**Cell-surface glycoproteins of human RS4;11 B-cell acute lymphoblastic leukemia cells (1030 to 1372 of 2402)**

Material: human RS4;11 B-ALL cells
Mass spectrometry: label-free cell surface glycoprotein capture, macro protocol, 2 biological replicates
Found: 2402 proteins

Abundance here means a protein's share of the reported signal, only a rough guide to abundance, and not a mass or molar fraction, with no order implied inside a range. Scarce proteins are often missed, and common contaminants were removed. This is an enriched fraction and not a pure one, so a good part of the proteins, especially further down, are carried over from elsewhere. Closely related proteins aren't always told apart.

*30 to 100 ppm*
AAAS (Aladin) — annotated in: nucleus and nuclear pore complex
ACADSB (Short/branched chain specific acyl-CoA dehydrogenase, mitochondrial) — annotated in: mitochondrion
ACADVL (Very long-chain specific acyl-CoA dehydrogenase, mitochondrial) — annotated in: mitochondrion
ACIN1 (Apoptotic chromatin condensation inducer in the nucleus) — annotated in: nucleus and nucleoplasm
ACOT7 (Cytosolic acyl coenzyme A thioester hydrolase) — annotated in: cytoplasm and cytosol
ACTN4 (Alpha-actinin-4) — annotated in: nucleus and cytoplasm
ACTR1B (Beta-centractin) — annotated in: cytoplasm and cytoskeleton
ADAM9 (Disintegrin and metalloproteinase domain-containing protein 9) — annotated in: cell membrane and secreted
AGK (Acylglycerol kinase, mitochondrial) — annotated in: mitochondrion
AGPAT5 (1-acyl-sn-glycerol-3-phosphate acyltransferase epsilon) — annotated in: endoplasmic reticulum and nucleus
AIMP1 (Aminoacyl tRNA synthase complex-interacting multifunctional protein 1) — annotated in: nucleus and cytoplasm
AKAP8L (A-kinase anchor protein 8-like) — annotated in: nucleus and pml body
ALDH9A1 (4-trimethylaminobutyraldehyde dehydrogenase) — annotated in: cytoplasm and cytosol
ANKH (Mineralization regulator ANKH) — annotated in: cell membrane
ANPEP (Aminopeptidase N) — annotated in: cell membrane
ANXA11 (Annexin A11) — annotated in: cytoplasm and melanosome
ANXA6 (Annexin A6) — annotated in: cytoplasm and melanosome
AP2B1 (AP-2 complex subunit beta) — annotated in: cell membrane and membrane
AP2M1 (AP-2 complex subunit mu) — annotated in: cell membrane and membrane
AP3B1 (AP-3 complex subunit beta-1) — annotated in: cytoplasmic vesicle and clathrin-coated vesicle membrane
AP3D1 (AP-3 complex subunit delta-1) — annotated in: cytoplasm and Golgi
APRT (Adenine phosphoribosyltransferase) — annotated in: cytoplasm
ARF5 (ADP-ribosylation factor 5) — annotated in: Golgi and cytoplasm
ARID2 (AT-rich interactive domain-containing protein 2) — annotated in: nucleus
ARL8B (ADP-ribosylation factor-like protein 8B) — annotated in: late endosome membrane and lysosome
ARPC4 (Actin-related protein 2/3 complex subunit 4) — annotated in: cytoplasm and cytoskeleton
ASCC3 (Activating signal cointegrator 1 complex subunit 3) — annotated in: nucleus and cytoplasm
ATAD2 (ATPase family AAA domain-containing protein 2) — annotated in: nucleus
ATIC (Bifunctional purine biosynthesis protein ATIC) — annotated in: cytoplasm and cytosol
ATM (Serine-protein kinase ATM) — annotated in: nucleus and cytoplasmic vesicle
ATP5PD (ATP synthase peripheral stalk subunit d, mitochondrial) — annotated in: mitochondrion
ATRN (Attractin) — annotated in: cell membrane and secreted
AURKB (Aurora kinase B) — annotated in: nucleus and chromosome
BAZ1A (Bromodomain adjacent to zinc finger domain protein 1A) — annotated in: nucleus
BCLAF1 (Bcl-2-associated transcription factor 1) — annotated in: cytoplasm and nucleus
BCS1L (Mitochondrial chaperone BCS1) — annotated in: mitochondrion
BLTP1 (Bridge-like lipid transfer protein family member 1) — annotated in: cell membrane and endoplasmic reticulum
BTK (Tyrosine-protein kinase BTK) — annotated in: cytoplasm and cell membrane
CALU (Calumenin) — annotated in: endoplasmic reticulum and Golgi
CAPZA1 (F-actin-capping protein subunit alpha-1) — annotated in: cytoplasm and cytoskeleton
CCAR1 (Cell division cycle and apoptosis regulator protein 1) — annotated in: cytoplasm and perinuclear region
CCDC47 (PAT complex subunit CCDC47) — annotated in: endoplasmic reticulum and rough endoplasmic reticulum membrane
CD276 (CD276 antigen) — annotated in: membrane
CDC42 (Cell division control protein 42 homolog) — annotated in: cell membrane and cytoplasm
CDIPT (CDP-diacylglycerol--inositol 3-phosphatidyltransferase) — annotated in: endoplasmic reticulum and cell membrane
CEMIP2 (Cell surface hyaluronidase CEMIP2) — annotated in: cell membrane
CEPT1 (Choline/ethanolaminephosphotransferase 1) — annotated in: endoplasmic reticulum and nucleus
CHCHD3 (MICOS complex subunit MIC19) — annotated in: mitochondrion and cytoplasm
CHERP (Calcium homeostasis endoplasmic reticulum protein) — annotated in: cytoplasm and perinuclear region
CLEC11A (C-type lectin domain family 11 member A) — annotated in: cytoplasm and secreted
CLEC2D (C-type lectin domain family 2 member D) — annotated in: cell membrane and endoplasmic reticulum
CLPX (ATP-dependent clpX-like chaperone, mitochondrial) — annotated in: mitochondrion
CNBP (CCHC-type zinc finger nucleic acid binding protein) — annotated in: nucleus and cytoplasm
COQ5 (2-methoxy-6-polyprenyl-1,4-benzoquinol methylase, mitochondrial) — annotated in: mitochondrion
COX7A2 (Cytochrome c oxidase subunit 7A2, mitochondrial) — annotated in: mitochondrion
CPSF4 (Cleavage and polyadenylation specificity factor subunit 4) — annotated in: nucleus
CPSF6 (Cleavage and polyadenylation specificity factor subunit 6) — annotated in: nucleus and nucleoplasm
CRMP1 (Dihydropyrimidinase-related protein 1) — annotated in: cytoplasm and cytoskeleton
CSDE1 (Cold shock domain-containing protein E1) — annotated in: cytoplasm and stress granule
CSNK2A3/CSNK2A1 (Casein kinase II subunit alpha 3)
CTBP1 (C-terminal-binding protein 1) — annotated in: cytoplasm and nucleus
CTNND1 (Catenin delta-1) — annotated in: cell junction and adherens junction
CTR9 (RNA polymerase-associated protein CTR9 homolog) — annotated in: nucleus
CTSD (Cathepsin D) — annotated in: lysosome and melanosome
CWC22 (Pre-mRNA-splicing factor CWC22 homolog) — annotated in: nucleus
CYB5R3 (NADH-cytochrome b5 reductase 3) — annotated in: endoplasmic reticulum and mitochondrion
CYBC1 (Cytochrome b-245 chaperone 1) — annotated in: endoplasmic reticulum
CYFIP2 (Cytoplasmic FMR1-interacting protein 2) — annotated in: cytoplasm and nucleus
DCBLD2 (Discoidin, CUB and LCCL domain-containing protein 2) — annotated in: membrane
DDB1 (DNA damage-binding protein 1) — annotated in: cytoplasm and nucleus
DDX19A (ATP-dependent RNA helicase DDX19A) — annotated in: cytoplasm and nucleus
DDX47 (Probable ATP-dependent RNA helicase DDX47) — annotated in: nucleus and nucleolus
DDX50 (ATP-dependent RNA helicase DDX50) — annotated in: nucleus and nucleolus
DEK (Protein DEK) — annotated in: nucleus
DHCR7 (7-dehydrocholesterol reductase) — annotated in: endoplasmic reticulum
DHX30 (ATP-dependent RNA helicase DHX30) — annotated in: cytoplasm and mitochondrion
DIS3 (Exosome complex exonuclease RRP44) — annotated in: cytoplasm and nucleus
DNAAF5 (Dynein axonemal assembly factor 5) — annotated in: cytoplasm and dynein axonemal particle
DNAJC7 (DnaJ homolog subfamily C member 7) — annotated in: cytoplasm and nucleus
DNPEP (Aspartyl aminopeptidase) — annotated in: cytoplasm
ECE1 (Endothelin-converting enzyme 1) — annotated in: cell membrane
ECHDC1 (Ethylmalonyl-CoA decarboxylase) — annotated in: cytoplasm and cytosol
ECHS1 (Enoyl-CoA hydratase, mitochondrial) — annotated in: mitochondrion
ECI1 (Enoyl-CoA delta isomerase 1, mitochondrial) — annotated in: mitochondrion
ECPAS (Proteasome adapter and scaffold protein ECM29) — annotated in: endoplasmic reticulum and endosome
EEF1B2 (Elongation factor 1-beta)
EHD1/EHD3 (EH domain-containing protein 1) — annotated in: recycling endosome membrane and early endosome membrane
EIF2B5 (Translation initiation factor eIF2B subunit epsilon) — annotated in: cytoplasm and cytosol
EIF2S2 (Eukaryotic translation initiation factor 2 subunit 2) — annotated in: cytoplasm and cytosol
EIF3G (Eukaryotic translation initiation factor 3 subunit G) — annotated in: cytoplasm and nucleus
EIF3I (Eukaryotic translation initiation factor 3 subunit I) — annotated in: cytoplasm
ELOC (Elongin-C) — annotated in: nucleus
ELOVL5 (Very long chain fatty acid elongase 5) — annotated in: endoplasmic reticulum and cell projection
EMD (Emerin) — annotated in: nucleus
ENPP1 (Ectonucleotide pyrophosphatase/phosphodiesterase family member 1) — annotated in: cell membrane and basolateral cell membrane
ERAP2 (Endoplasmic reticulum aminopeptidase 2) — annotated in: endoplasmic reticulum
ERGIC2 (Endoplasmic reticulum-Golgi intermediate compartment protein 2) — annotated in: endoplasmic reticulum and Golgi
ERLIN2 (Erlin-2) — annotated in: endoplasmic reticulum
ERO1A (ERO1-like protein alpha) — annotated in: endoplasmic reticulum and Golgi
ERP29 (Endoplasmic reticulum resident protein 29) — annotated in: endoplasmic reticulum and melanosome
ERVH48-1 (Suppressyn) — annotated in: secreted
ETFB (Electron transfer flavoprotein subunit beta) — annotated in: mitochondrion
F2RL3 (Proteinase-activated receptor 4) — annotated in: cell membrane
FAM3C (Protein FAM3C) — annotated in: secreted and cytoplasmic vesicle
FASTKD5 (FAST kinase domain-containing protein 5, mitochondrial) — annotated in: mitochondrion
FEN1 (Flap endonuclease 1) — annotated in: nucleus and nucleolus
FIBP (Acidic fibroblast growth factor intracellular-binding protein) — annotated in: nucleus and endomembrane system
FLOT1 (Flotillin-1) — annotated in: cell membrane and endosome
FLT3 (Receptor-type tyrosine-protein kinase FLT3) — annotated in: membrane and endoplasmic reticulum
FSCN1 (Fascin) — annotated in: cytoplasm and cytosol
FUBP1 (Far upstream element-binding protein 1) — annotated in: nucleus
FXR1 (RNA-binding protein FXR1) — annotated in: cytoplasm and cytoplasmic ribonucleoprotein granule
G3BP1 (Ras GTPase-activating protein-binding protein 1) — annotated in: cytoplasm and cytosol
G3BP2 (Ras GTPase-activating protein-binding protein 2) — annotated in: cytoplasm and stress granule
GALNT1 (Polypeptide N-acetylgalactosaminyltransferase 1) — annotated in: Golgi and secreted
GALNT7 (N-acetylgalactosaminyltransferase 7) — annotated in: Golgi
GATM (Glycine amidinotransferase, mitochondrial) — annotated in: mitochondrion and cytoplasm
GBA1 (Lysosomal acid glucosylceramidase) — annotated in: lysosome
GDI2 (Rab GDP dissociation inhibitor beta) — annotated in: cytoplasm and membrane
GFM1 (Elongation factor G, mitochondrial) — annotated in: mitochondrion
GLYR1 (Cytokine-like nuclear factor N-PAC) — annotated in: nucleus and chromosome
GPC1 (Glypican-1) — annotated in: cell membrane and endosome
GRB2 (Growth factor receptor-bound protein 2) — annotated in: nucleus and cytoplasm
HIP1R (Huntingtin-interacting protein 1-related protein) — annotated in: cytoplasm and perinuclear region
HNRNPAB (Heterogeneous nuclear ribonucleoprotein A/B) — annotated in: nucleus and cytoplasm
HSDL2 (Hydroxysteroid dehydrogenase-like protein 2) — annotated in: peroxisome and mitochondrion
IDH3A (Isocitrate dehydrogenase [NAD] subunit alpha, mitochondrial) — annotated in: mitochondrion
IDH3B (Isocitrate dehydrogenase [NAD] subunit beta, mitochondrial) — annotated in: mitochondrion
IFNGR1 (Interferon gamma receptor 1) — annotated in: cell membrane
IL10RB (Interleukin-10 receptor subunit beta) — annotated in: membrane
ITGA8 (Integrin alpha-8) — annotated in: membrane and cell membrane
JAK1 (Tyrosine-protein kinase JAK1) — annotated in: endomembrane system
KCNA3 (Potassium voltage-gated channel subfamily A member 3) — annotated in: cell membrane and cytoplasm
KEAP1 (Kelch-like ECH-associated protein 1) — annotated in: cytoplasm and nucleus
KIF22 (Kinesin-like protein KIF22) — annotated in: nucleus and cytoplasm
KIF2A (Kinesin-like protein KIF2A) — annotated in: cytoplasm and cytoskeleton
KRAS (GTPase KRas) — annotated in: cell membrane and endomembrane system
KTN1 (Kinectin) — annotated in: endoplasmic reticulum
LAP3 (Cytosol aminopeptidase) — annotated in: cytoplasm
LDLR (Low-density lipoprotein receptor) — annotated in: cell membrane and membrane
LETM1 (Mitochondrial proton/calcium exchanger protein) — annotated in: mitochondrion
LGALS7 (Galectin-7) — annotated in: cytoplasm and nucleus
LRFN1 (Leucine-rich repeat and fibronectin type III domain-containing protein 1) — annotated in: membrane and synapse
LYN (Tyrosine-protein kinase Lyn) — annotated in: cell membrane and nucleus
MACF1 (Microtubule-actin cross-linking factor 1, isoforms 1/2/3/4/5) — annotated in: cytoplasm and cytoskeleton
MAGT1 (Dolichyl-diphosphooligosaccharide--protein glycosyltransferase subunit MAGT1) — annotated in: cell membrane and endoplasmic reticulum
MAN2B1 (Lysosomal alpha-mannosidase) — annotated in: lysosome
MAP2K3 (Dual specificity mitogen-activated protein kinase kinase 3)
MAP4 (Microtubule-associated protein 4) — annotated in: cytoplasm and cytoskeleton
MBOAT7 (Membrane-bound acylglycerophosphatidylinositol O-acyltransferase MBOAT7) — annotated in: endoplasmic reticulum
MCM5 (DNA replication licensing factor MCM5) — annotated in: nucleus and chromosome
MDN1 (Midasin) — annotated in: nucleus and nucleolus
MEF2C/MEF2A/MEF2D (Myocyte-specific enhancer factor 2C) — annotated in: nucleus and cytoplasm
MFN2 (Mitofusin-2) — annotated in: mitochondrion
MGRN1 (E3 ubiquitin-protein ligase MGRN1) — annotated in: early endosome and cytoplasm
MOGS (Mannosyl-oligosaccharide glucosidase) — annotated in: endoplasmic reticulum
MRPL10 (Large ribosomal subunit protein uL10m) — annotated in: mitochondrion
MRPL16 (Large ribosomal subunit protein uL16m) — annotated in: mitochondrion
MRPL19 (Large ribosomal subunit protein bL19m) — annotated in: mitochondrion
MRPL21 (Large ribosomal subunit protein bL21m) — annotated in: mitochondrion
MRPL22 (Large ribosomal subunit protein uL22m) — annotated in: mitochondrion
MRPL28 (Large ribosomal subunit protein bL28m) — annotated in: mitochondrion
MRPL3 (Large ribosomal subunit protein uL3m) — annotated in: mitochondrion
MRPL39 (Large ribosomal subunit protein mL39) — annotated in: mitochondrion
MRPL41 (Large ribosomal subunit protein mL41) — annotated in: mitochondrion
MRPL45 (Large ribosomal subunit protein mL45) — annotated in: mitochondrion
MRPL47 (Large ribosomal subunit protein uL29m) — annotated in: mitochondrion
MRPL49 (Large ribosomal subunit protein mL49) — annotated in: mitochondrion
MRPL50 (Large ribosomal subunit protein mL50) — annotated in: mitochondrion
MRPL57 (Large ribosomal subunit protein mL63) — annotated in: mitochondrion
MRPL58 (Large ribosomal subunit protein mL62) — annotated in: mitochondrion
MRPS12 (Small ribosomal subunit protein uS12m) — annotated in: mitochondrion
MRPS18B (Small ribosomal subunit protein mS40) — annotated in: mitochondrion
MRPS2 (Small ribosomal subunit protein uS2m) — annotated in: mitochondrion
MRPS24 (Small ribosomal subunit protein uS3m) — annotated in: mitochondrion
MRPS27 (Small ribosomal subunit protein mS27) — annotated in: cytoplasm and mitochondrion
MRPS31 (Small ribosomal subunit protein mS31) — annotated in: mitochondrion
MT1X/MT2A/MT1G/… (Metallothionein-1X)
MTA1 (Metastasis-associated protein MTA1) — annotated in: nucleus and cytoplasm
MTDH (Protein LYRIC) — annotated in: endoplasmic reticulum and nucleus
NARS1 (Asparagine--tRNA ligase, cytoplasmic) — annotated in: cytoplasm
NCAPG (Condensin complex subunit 3) — annotated in: nucleus and cytoplasm
NCBP1 (Nuclear cap-binding protein subunit 1) — annotated in: nucleus and cytoplasm
NDUFA2 (NADH dehydrogenase [ubiquinone] 1 alpha subcomplex subunit 2) — annotated in: mitochondrion
NDUFA6 (NADH dehydrogenase [ubiquinone] 1 alpha subcomplex subunit 6) — annotated in: mitochondrion
NDUFAB1 (Acyl carrier protein, mitochondrial) — annotated in: mitochondrion
NDUFB10 (NADH dehydrogenase [ubiquinone] 1 beta subcomplex subunit 10) — annotated in: mitochondrion
NDUFB11 (NADH dehydrogenase [ubiquinone] 1 beta subcomplex subunit 11, mitochondrial) — annotated in: mitochondrion
NDUFB8 (NADH dehydrogenase [ubiquinone] 1 beta subcomplex subunit 8, mitochondrial) — annotated in: mitochondrion
NDUFV2 (NADH dehydrogenase [ubiquinone] flavoprotein 2, mitochondrial) — annotated in: mitochondrion
NGFR (Tumor necrosis factor receptor superfamily member 16) — annotated in: cell membrane and cytoplasm
NHP2 (H/ACA ribonucleoprotein complex subunit 2) — annotated in: nucleus and nucleolus
NIPSNAP2 (Protein NipSnap homolog 2) — annotated in: mitochondrion
NOB1 (RNA-binding protein NOB1) — annotated in: nucleus
NOP10 (H/ACA ribonucleoprotein complex subunit 3) — annotated in: nucleus and nucleolus
NSA2 (Ribosome biogenesis protein NSA2 homolog) — annotated in: nucleus and nucleolus
NUCB2 (Nucleobindin-2) — annotated in: Golgi and membrane
NUP153 (Nuclear pore complex protein Nup153) — annotated in: nucleus and nuclear pore complex
OAT (Ornithine aminotransferase, mitochondrial) — annotated in: mitochondrion
ORAI1 (Calcium release-activated calcium channel protein 1) — annotated in: cell membrane and basolateral cell membrane
OTUB1 (Ubiquitin thioesterase OTUB1) — annotated in: cytoplasm
PABPC4 (Polyadenylate-binding protein 4) — annotated in: cytoplasm
PALS2 (Protein PALS2) — annotated in: membrane
PDHX (Pyruvate dehydrogenase protein X component, mitochondrial) — annotated in: mitochondrion
PDLIM7 (PDZ and LIM domain protein 7) — annotated in: cytoplasm and cytoskeleton
PFAS (Phosphoribosylformylglycinamidine synthase) — annotated in: cytoplasm
PGD (6-phosphogluconate dehydrogenase, decarboxylating) — annotated in: cytoplasm
PLS3 (Plastin-3) — annotated in: cytoplasm
PLXNA3 (Plexin-A3) — annotated in: cell membrane
POLD1 (DNA polymerase delta catalytic subunit) — annotated in: nucleus
POLDIP2 (Polymerase delta-interacting protein 2) — annotated in: mitochondrion and nucleus
POP1 (Ribonucleases P/MRP protein subunit POP1) — annotated in: nucleus and nucleolus
PPP1CC (Serine/threonine-protein phosphatase PP1-gamma catalytic subunit) — annotated in: cytoplasm and nucleus
PPP3CA/PPP3CB/PPP3CC (Protein phosphatase 3 catalytic subunit alpha) — annotated in: cytoplasm and cell membrane
PPP6C (Serine/threonine-protein phosphatase 6 catalytic subunit) — annotated in: mitochondrion and cytoplasm
PRDX6 (Peroxiredoxin-6) — annotated in: cytoplasm and lysosome
PRMT5 (Protein arginine N-methyltransferase 5) — annotated in: cytoplasm and nucleus
PROCR (Endothelial protein C receptor) — annotated in: membrane
PSIP1 (PC4 and SFRS1-interacting protein) — annotated in: nucleus
PSMB2 (Proteasome subunit beta type-2) — annotated in: cytoplasm and nucleus
PSMD11 (26S proteasome non-ATPase regulatory subunit 11) — annotated in: nucleus and cytoplasm
PSMD13 (26S proteasome non-ATPase regulatory subunit 13)
PSMD14 (26S proteasome non-ATPase regulatory subunit 14)
PSMD6 (26S proteasome non-ATPase regulatory subunit 6)
PSME1 (Proteasome activator complex subunit 1)
PSME2 (Proteasome activator complex subunit 2)
PTPN1 (Tyrosine-protein phosphatase non-receptor type 1) — annotated in: endoplasmic reticulum
PTPN2 (Tyrosine-protein phosphatase non-receptor type 2) — annotated in: endoplasmic reticulum and nucleus
PTTG1IP (Pituitary tumor-transforming gene 1 protein-interacting protein) — annotated in: membrane and cytoplasm
PVR (Poliovirus receptor) — annotated in: cell membrane and secreted
PYCR1 (Pyrroline-5-carboxylate reductase 1, mitochondrial) — annotated in: mitochondrion
QSOX2 (Sulfhydryl oxidase 2) — annotated in: membrane and secreted
RAB21 (Ras-related protein Rab-21) — annotated in: endoplasmic reticulum and Golgi
RBM15 (RNA-binding protein 15) — annotated in: nucleus and nucleoplasm
RBMX/RBMXL1 (RNA-binding motif protein, X chromosome) — annotated in: nucleus
RELL1 (RELT-like protein 1) — annotated in: cell membrane
RFC3 (Replication factor C subunit 3) — annotated in: nucleus
RFTN1 (Raftlin) — annotated in: cell membrane and cytoplasm
RGMA (Repulsive guidance molecule A) — annotated in: cell membrane
RHEB (GTP-binding protein Rheb) — annotated in: endomembrane system and lysosome
RHOG (Rho-related GTP-binding protein RhoG) — annotated in: cell membrane
RIF1 (Telomere-associated protein RIF1) — annotated in: nucleus and chromosome
RNF149 (E3 ubiquitin-protein ligase RNF149) — annotated in: membrane
RO60 (RNA-binding protein RO60) — annotated in: cytoplasm
RPL23A (Large ribosomal subunit protein uL23) — annotated in: cytoplasm and nucleus
RPL35 (Large ribosomal subunit protein uL29) — annotated in: cytoplasm
RPP30 (Ribonuclease P protein subunit p30) — annotated in: nucleus and nucleolus
RPS19BP1 (Active regulator of SIRT1) — annotated in: nucleus and nucleolus
RPS28 (Small ribosomal subunit protein eS28) — annotated in: cytoplasm and cytosol
RPS29 (Small ribosomal subunit protein uS14) — annotated in: cytoplasm and cytosol
RRBP1 (Ribosome-binding protein 1) — annotated in: endoplasmic reticulum
RTN4 (Reticulon-4) — annotated in: endoplasmic reticulum and cell membrane
RTRAF (RNA transcription, translation and transport factor protein) — annotated in: nucleus and cytoplasm
SACM1L (Phosphatidylinositol-3-phosphatase SAC1) — annotated in: endoplasmic reticulum and Golgi
SAP18 (Histone deacetylase complex subunit SAP18) — annotated in: nucleus and cytoplasm
SCCPDH (Saccharopine dehydrogenase-like oxidoreductase)
SCP2 (Sterol carrier protein 2) — annotated in: peroxisome and cytoplasm
SDCBP (Syntenin-1) — annotated in: cell junction and focal adhesion
SEC11A (Signal peptidase complex catalytic subunit SEC11A) — annotated in: endoplasmic reticulum
SENP3 (Sentrin-specific protease 3) — annotated in: nucleus and nucleolus
SERBP1 (SERPINE1 mRNA-binding protein 1) — annotated in: cytoplasm and nucleus
SF1 (Splicing factor 1) — annotated in: nucleus
SF3A1 (Splicing factor 3A subunit 1) — annotated in: nucleus
SF3A3 (Splicing factor 3A subunit 3) — annotated in: nucleus
SFN (14-3-3 protein sigma) — annotated in: cytoplasm and nucleus
SFXN2 (Sideroflexin-2) — annotated in: mitochondrion
SFXN3 (Sideroflexin-3) — annotated in: mitochondrion
SFXN4 (Sideroflexin-4) — annotated in: mitochondrion
SIRPA (Tyrosine-protein phosphatase non-receptor type substrate 1) — annotated in: membrane
SLC19A2 (Thiamine transporter 1) — annotated in: cell membrane
SLC25A15 (Mitochondrial ornithine transporter 1) — annotated in: mitochondrion
SLC25A19 (Mitochondrial thiamine pyrophosphate carrier) — annotated in: mitochondrion
SLC25A24 (Mitochondrial adenyl nucleotide antiporter SLC25A24) — annotated in: mitochondrion
SLC29A2 (Equilibrative nucleoside transporter 2) — annotated in: apical cell membrane and basolateral cell membrane
SLC7A11 (Cystine/glutamate transporter) — annotated in: cell membrane and cell projection
SLC8A1 (Sodium/calcium exchanger 1) — annotated in: cell membrane
SLFN11 (Schlafen family member 11) — annotated in: nucleus and chromosome
SMARCD2 (SWI/SNF-related matrix-associated actin-dependent regulator of chromatin subfamily D member 2) — annotated in: nucleus
SMCHD1 (Structural maintenance of chromosomes flexible hinge domain-containing protein 1) — annotated in: chromosome
SNRNP40 (U5 small nuclear ribonucleoprotein 40 kDa protein) — annotated in: nucleus
SNRPA1 (U2 small nuclear ribonucleoprotein A') — annotated in: nucleus
SNRPF (Small nuclear ribonucleoprotein F) — annotated in: cytoplasm and cytosol
SNRPG/SNRPGP15 (Small nuclear ribonucleoprotein G) — annotated in: cytoplasm and cytosol
SNU13 (NHP2-like protein 1) — annotated in: nucleus and nucleolus
SNW1 (SNW domain-containing protein 1) — annotated in: nucleus
SNX2 (Sorting nexin-2) — annotated in: early endosome membrane and cell projection
SP3 (Transcription factor Sp3) — annotated in: nucleus and pml body
SPCS3 (Signal peptidase complex subunit 3) — annotated in: endoplasmic reticulum
SPPL2B (Signal peptide peptidase-like 2B) — annotated in: cell membrane and Golgi
SRSF1 (Serine/arginine-rich splicing factor 1) — annotated in: cytoplasm and nucleus
SRSF10 (Serine/arginine-rich splicing factor 10) — annotated in: nucleus and cytoplasm
STXBP3 (Syntaxin-binding protein 3) — annotated in: cytoplasm and cytosol
SUCLG1 (Succinate--CoA ligase [ADP/GDP-forming] subunit alpha, mitochondrial) — annotated in: mitochondrion
SUPT5H (Transcription elongation factor SPT5) — annotated in: nucleus
SUSD3 (Sushi domain-containing protein 3) — annotated in: cell membrane
SV2A (Synaptic vesicle glycoprotein 2A) — annotated in: presynapse and cytoplasmic vesicle
SYPL1 (Synaptophysin-like protein 1) — annotated in: cytoplasmic vesicle membrane and melanosome
TAMM41 (Phosphatidate cytidylyltransferase, mitochondrial) — annotated in: mitochondrion
TARDBP (TAR DNA-binding protein 43) — annotated in: nucleus and cytoplasm
TARS1 (Threonine--tRNA ligase 1, cytoplasmic) — annotated in: cytoplasm
TBL1XR1 (F-box-like/WD repeat-containing protein TBL1XR1) — annotated in: nucleus
TCL1A (T-cell leukemia/lymphoma protein 1A) — annotated in: cytoplasm and nucleus
TELO2 (Telomere length regulation protein TEL2 homolog) — annotated in: cytoplasm and membrane
TGFBR1 (TGF-beta receptor type-1) — annotated in: cell membrane and cell junction
THAP11 (THAP domain-containing protein 11) — annotated in: nucleus and cytoplasm
TIMM44 (Mitochondrial import inner membrane translocase subunit TIM44) — annotated in: mitochondrion
TIMM50 (Mitochondrial import inner membrane translocase subunit TIM50) — annotated in: mitochondrion and nucleus
TKT (Transketolase)
TMEM63B (Mechanosensitive cation channel TMEM63B) — annotated in: cell membrane and endoplasmic reticulum
TNFRSF10B (Tumor necrosis factor receptor superfamily member 10B) — annotated in: membrane
TNFRSF10D (Tumor necrosis factor receptor superfamily member 10D) — annotated in: membrane
TNFRSF13C (Tumor necrosis factor receptor superfamily member 13C) — annotated in: membrane
TRA2B (Transformer-2 protein homolog beta) — annotated in: nucleus
TRAM1 (Translocating chain-associated membrane protein 1) — annotated in: endoplasmic reticulum
TRIM25 (E3 ubiquitin/ISG15 ligase TRIM25) — annotated in: cytoplasm and stress granule
TRRAP (Transformation/transcription domain-associated protein) — annotated in: nucleus
TSPAN9 (Tetraspanin-9) — annotated in: membrane
TSPO (Translocator protein) — annotated in: mitochondrion
TUBGCP2 (Gamma-tubulin complex component 2) — annotated in: cytoplasm and cytoskeleton
TUBGCP3 (Gamma-tubulin complex component 3) — annotated in: cytoplasm and cytoskeleton
U2AF2 (Splicing factor U2AF 65 kDa subunit) — annotated in: nucleus
UBE3A (Ubiquitin-protein ligase E3A) — annotated in: cytoplasm and nucleus
UBR4 (E3 ubiquitin-protein ligase UBR4) — annotated in: cytoplasm and cytoskeleton
UBR5 (E3 ubiquitin-protein ligase UBR5) — annotated in: nucleus and cytoplasm
UBTF (Nucleolar transcription factor 1) — annotated in: nucleus and nucleolus
UCK2 (Uridine-cytidine kinase 2)
UNC45A (Protein unc-45 homolog A) — annotated in: cytoplasm and perinuclear region
UQCRQ (Cytochrome b-c1 complex subunit 8) — annotated in: mitochondrion
URB2 (Unhealthy ribosome biogenesis protein 2 homolog) — annotated in: nucleus and nucleolus
USP9X (Ubiquitin carboxyl-terminal hydrolase 9X) — annotated in: cytoplasm and cytosol
VAPA (Vesicle-associated membrane protein-associated protein A) — annotated in: endoplasmic reticulum and cell membrane
VEZF1 (Vascular endothelial zinc finger 1) — annotated in: nucleus
VIRMA (Protein virilizer homolog) — annotated in: nucleus and nucleoplasm
WAPL (Wings apart-like protein homolog) — annotated in: nucleus and chromosome
YARS1 (Tyrosine--tRNA ligase, cytoplasmic) — annotated in: cytoplasm and nucleus
YBX1 (Y-box-binding protein 1) — annotated in: cytoplasm and nucleus
YTHDF2 (YTH domain-containing family protein 2) — annotated in: cytoplasm and cytosol
ZC3H18 (Zinc finger CCCH domain-containing protein 18) — annotated in: nucleus
ZC3HAV1 (Zinc finger CCCH-type antiviral protein 1) — annotated in: cytoplasm and nucleus
ZFR (Zinc finger RNA-binding protein) — annotated in: nucleus and cytoplasm
ZNF207 (BUB3-interacting and GLEBS motif-containing protein ZNF207) — annotated in: nucleus and chromosome
ZNF384 (Zinc finger protein 384) — annotated in: nucleus
ZW10 (Centromere/kinetochore protein zw10 homolog) — annotated in: cytoplasm and endoplasmic reticulum